== ARL4C – ADP-ribosylation factor-like protein 4C, Homo sapiens ==

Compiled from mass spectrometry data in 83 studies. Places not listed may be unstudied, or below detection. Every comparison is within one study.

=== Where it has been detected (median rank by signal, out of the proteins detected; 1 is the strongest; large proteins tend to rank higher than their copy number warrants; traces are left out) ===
N/TERT-1 keratinocytes — rank 2700 of 6900 (1 study)
iPSC-derived dopaminergic neurons — rank 3100 of 8800 (1 study)
HT-1080 cells — rank 2600 of 5000 (3 studies, 1500 to 3700)
MIA PaCa-2 cells — rank 3200 of 5700 (4 studies, 2900 to 3800)
RPE-1 cells — rank 2900 of 4600 (1 study)
iPSC-derived astrocytes — rank 3200 of 5200 (1 study)
Hs 578T cells — rank 3300 of 5800 (1 study)
dermal fibroblasts — rank 3400 of 5700 (1 study)
Jurkat cells — rank 4000 of 7500 (3 studies, 3700 to 6300)
iPSC-derived midbrain dopaminergic neurons — rank 3800 of 6800 (2 studies, 3500 to 4100)
hTERT RPE-1 cells — rank 4100 of 7100 (1 study)
SNU-423 cells — rank 3900 of 6600 (1 study)
glioblastoma cells — rank 4500 of 8700 (2 studies, 4400 to 4600)
embryonic stem cells — rank 4700 of 9300 (2 studies, 3600 to 5800)
iPSC-derived macrophages — rank 4700 of 9100 (1 study)
PANC-1 cells — rank 4500 of 8400 (3 studies, 4200 to 5200)
SW480 cells — rank 4800 of 8500 (1 study)
A549 cells — rank 4800 of 8700 (4 studies, 3800 to 6200)
prefrontal cortex — rank 4800 of 8500 (1 study)
embryoid bodies — rank 4600 of 7200 (1 study)
GAMG cells — rank 4600 of 7000 (2 studies, 4300 to 4900)
ARPE-19 cells — rank 5100 of 8300 (1 study)
kidney tubular epithelial cells — rank 5400 of 9200 (1 study)
EBC-1 cells — rank 4900 of 7100 (1 study)
U2OS cells — rank 5700 of 8700 (3 studies, 4200 to 6100)
foreskin fibroblasts — rank 5800 of 9000 (1 study)
LP-1 cells — rank 5600 of 8100 (1 study)
iPSC-derived neural cells — rank 5700 of 8300 (1 study)
1321N1 cells — rank 7000 of 11000 (1 study)

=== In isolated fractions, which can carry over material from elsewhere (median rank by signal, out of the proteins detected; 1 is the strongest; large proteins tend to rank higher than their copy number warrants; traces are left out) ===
HAP1 cells, mitochondria — rank 370 of 2700 (1 study)
brain white matter, myelin — rank 910 of 4600 (1 study)

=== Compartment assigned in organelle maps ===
plasma membrane — A549 cells

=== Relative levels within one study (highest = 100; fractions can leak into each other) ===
thyroid cancer cells 100, soft tissue cancer cell lines 86, kidney cancer cell lines 70, central nervous system cancer cell lines 55, down to haematopoietic and lymphoid cancer cell lines 9
HCC1143 cells 100, HCC38 cells 95, BT-20 cells 68, MDA-MB-157 cells 57, down to T47D cells 14
HCC1599 cells 100, MDA-MB-231 cells 30, HCC2157 cells 26, MDA-MB-468 cells 26, down to MDA-MB-453 cells 10
embryoid bodies 100, foreskin fibroblasts 48, embryonic stem cells 42
PEER cells 100, BE-13 cells 73, CCRF-CEM cells 58, ALL-SIL cells 50, down to Kasumi-9 cells 4
HLE cells 100, HLF cells 92, HuH-6 cells 87, SNU-387 cells 31, down to SNU-182 cells 10
HLE cells 100, HLF cells 92, Huh-6 cells 88, SNU-387 cells 31, down to SNU-182 cells 10

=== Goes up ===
human 1BR3-hTERT immortalized fibroblasts; 6 Gy irradiation (48 h) vs untreated, in PBRM1 knockout cells: 4.4× (n=2)
cultured human cells; FBL knockdown vs scrambled control, 96 h: 1.4× (n=3)
normal human dermal fibroblasts cultured in vitro; conversion into adipocyte-like cells vs non-converted fibroblasts: quantified only in Adipocyte-like (n=6)
embryoid bodies differentiated from human hi12 iPSCs vs human hi12 induced pluripotent stem cells; embryoid bodies vs iPSCs: 6.2× (n=3)
embryoid bodies differentiated from human H9 embryonic stem cells vs human H9 embryonic stem cells; embryoid body differentiation vs undifferentiated stem cells: 2.3× (n=3)
embryoid bodies differentiated from human HS980 embryonic stem cells vs human HS980 embryonic stem cells; embryoid body differentiation vs undifferentiated stem cells: 2.2× (n=3)
laser-microdissected epithelial cells from human fallopian tube lesions and high-grade serous carcinoma; invasive carcinoma vs FOXJ1-negative epithelium: 3× (n=6)
human HCCLM3 hepatocellular carcinoma cells; TGFB1 (10 ng/mL, 48 h) vs untreated: 1.5× (n=3)
human HMC3 microglial cells; Torin2 (24 h) vs DMSO: 2.4× (n=3)
human HT-1080 fibrosarcoma cells; miR-940 overexpression vs control pre-miR transfection: 1.6× (n=4)
human IMR90 lung fibroblasts; 8 uM Bortezomib (4 h) vs untreated, proliferative cells: 1.5× (n=4)
human hiPSC-derived Ngn2-induced neurons vs human hiPSCs; Ngn2-induced neurons (18 days) vs hiPSCs: 30× (n=2)
human induced pluripotent stem cells differentiated into keratinocytes in culture; day 17 of differentiation vs day 0: 2.9× (n=5)
early-stage non-small cell lung cancer tumours; squamous cell carcinoma vs adenocarcinoma: 1.4× (n=32)
human LX-2 hepatic stellate cell line lysates; TGF-β1 vs untreated: 1.9× (n=6)
human MDA-MB-231 breast cancer cells; palbociclib (7 days) vs DMSO, in serum-containing medium: 1.5× (n=2)
human MDA-MB-231 breast cancer cells; palbociclib (7 days) vs DMSO, serum-free medium for the last 24 h: 1.7× (n=3)
human MDA-MB-231 triple-negative breast cancer cells; radioresistant vs parental (radiosensitive): 3.3× (n=3)
human ReNcell neural stem cells differentiated into neurons; day 18 vs day 0 of neuronal induction, 3D culture: 1.7× (n=2)
in vitro differentiated human SGBS adipocytes; 10 µM TBBPA vs DMSO (8 days): 2.8× (n=4)
in vitro differentiated human SGBS adipocytes; 10 µM TCBPA vs DMSO (8 days): 1.9× (n=4)
human U251 glioblastoma cells under continuous temozolomide treatment; temozolomide for 6 days vs untreated: 2.2× (n=5)
human UM-Chor1 chordoma cells expressing Cas9; TBXT-inhibiting DARPin D4 vs control DARPin E3_5, both with non-targeting sgRNA: quantified only in TBXT inhibition (n=3)

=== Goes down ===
human A431 epidermoid carcinoma cells; gefitinib (24 h) vs untreated, both with control siRNA: 1.4× (n=3)
human A431 epidermoid carcinoma cells; gefitinib (48 h) vs untreated, both with control siRNA: 1.4× (n=3)
human A549 cells; PR8 wild-type influenza A virus infection vs mock: quantified only in mock (n=6)
human A549-ACE2 cells; DZNep vs vehicle, mock-infected: 1.6× (n=4)
human A549-ACE2 cells; DZNep vs vehicle, SARS-CoV infected: 2× (n=4)
differentiated polarized monolayers of human ARPE-19 cells; LPS (24 h) vs untreated: 1.4× (n=3)
chromatin fraction of human BLaER1 cells; 6 h after induction vs uninduced, both DMSO vehicle: quantified only in 0 h DMSO (n=3)
chromatin fraction of human BLaER1 cells; 24 h after induction vs uninduced, both DMSO vehicle: quantified only in 0 h DMSO (n=3)
human Calu-3 lung adenocarcinoma cells; ancestral SARS-CoV-2 (3 days) vs not infected: 1.3× (n=3)
human Calu-3 lung adenocarcinoma cells; alpha variant SARS-CoV-2 (3 days) vs not infected: 1.4× (n=3)
human Calu-3 lung adenocarcinoma cells; ancestral SARS-CoV-2 (7 days) vs UV-inactivated ancestral virus: 1.3× (n=3)
human Calu-3 lung adenocarcinoma cells; ancestral SARS-CoV-2 (7 days) vs not infected: 1.3× (n=3)
human Calu-3 lung adenocarcinoma cells; alpha variant SARS-CoV-2 (7 days) vs not infected: 1.4× (n=3)
human HCT116 cells with auxin-inducible degron-tagged UPF1; auxin-induced UPF1 depletion (15 h) vs DMSO: 1.7× (n=5)
human HCT116 cells with auxin-inducible degron-tagged UPF1; auxin-induced UPF1 depletion (18 h) vs DMSO: 2.1× (n=5)
human HCT116 cells with auxin-inducible degron-tagged UPF1; auxin-induced UPF1 depletion (24 h) vs DMSO: 1.8× (n=4)
human HT-1080 cells; NCGC-6782 (1 µM, 24 h) vs DMSO: 4.2× (n=4)
human HT-1080 cells; PSTK knockout vs wild type: 1.7× (n=5)
human HT-1080 cells; PSTK knockout vs wild type, both treated with BSO: 1.6× (n=5)
human Huh7 hepatoma cells; 10 mM FAC vs untreated: 1.7× (n=4)
proliferative early-passage human IMR90 lung fibroblasts; DMAG-17 (3 days) vs untreated: 2.3× (n=3)
human induced pluripotent stem cells 201B7 vs human dermal fibroblasts HDF1388 in culture; iPSC 201B7 vs parental dermal fibroblasts: 2.9× (n=3)
small extracellular vesicles from the supernatant of human iPSC-derived astrocytes; JC polyomavirus infection (day 14) vs mock infection: 1.8× (n=4)
small extracellular vesicles from the supernatant of human iPSC-derived astrocytes; JC polyomavirus infection (day 21) vs mock infection: 1.8× (n=4)
human induced pluripotent stem cells differentiated into keratinocytes in culture; passage 0 vs day 17 of differentiation: 1.8× (n=5)
human iPSC-derived macrophages (KOLF2 line) differentiated in culture; LPS (6 h) vs unstimulated: 2.7× (n=3)
human iPSC-derived macrophages (KOLF2 line) differentiated in culture; LPS (24 h) vs unstimulated: 3.8× (n=3)
human MDA-MB-231 breast cancer cells; WEHI-092 (6 h) vs DMSO: 1.5× (n=5)
human NCI-H1944 lung adenocarcinoma cells; IFN-γ (24 h) vs no IFN-γ, both with negative control siRNA: 1.4× (n=3)
human NCI-H1944 lung adenocarcinoma cells; IFN-γ (48 h) vs no IFN-γ, both with negative control siRNA: 1.8× (n=3)
human NCI-H1944 lung adenocarcinoma cells; IFN-γ (24 h) vs no IFN-γ, both with PTP4A1 siRNA: 1.6× (n=3)
human NCI-H1944 lung adenocarcinoma cells; IFN-γ (48 h) vs no IFN-γ, both with PTP4A1 siRNA: 2.2× (n=3)
human NCI-H660 cells; compound T (48 h) vs DMSO: 1.6× (n=3)
human PANC-1 pancreatic cancer cells; PRLX-93936 (500 nM, 10 h) vs DMSO: 1.9× (n=3)
human PANC-1 pancreatic cancer cells; RMC-7977 (168 h) vs DMSO: 1.9× (n=3)
human pancreatic ductal adenocarcinoma cells; JWJ-01-306 (5 days) vs DMSO: 1.6× (n=3)
human ReNcell neural stem cells differentiated into neurons; day 3 vs day 0 of neuronal induction, 2D culture: 1.7× (n=2)
human RPE1 cells arrested in G1 with palbociclib; palbociclib 6 days vs 2 days: 1.3× (n=3)
human RPE1 cells arrested in G1 with palbociclib; enlarged cells vs contact-inhibited cells, both in palbociclib for 6 days: 1.7× (n=3)
human U2OS cells; EL133 vs DMSO: 1.5× (n=4)
human U2OS cells; Bardoxolone vs DMSO: 2.3× (n=4)

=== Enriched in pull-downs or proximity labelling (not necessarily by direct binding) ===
anti-FLAG pull-downs from human BT-12 atypical teratoid rhabdoid tumor cells; 3xFLAG-AMBRA1 pull-down vs 3xFLAG alone: 2.2× (n=5)
anti-FLAG pull-downs from human CHLA-06 atypical teratoid rhabdoid tumor cells; 3xFLAG-AMBRA1 pull-down vs 3xFLAG alone, both with pevonedistat: 2.9× (n=5)

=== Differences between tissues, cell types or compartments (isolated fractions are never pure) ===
Homo sapiens; HLE cells vs PH5CH hepatocytes: 5.9× higher (n=3)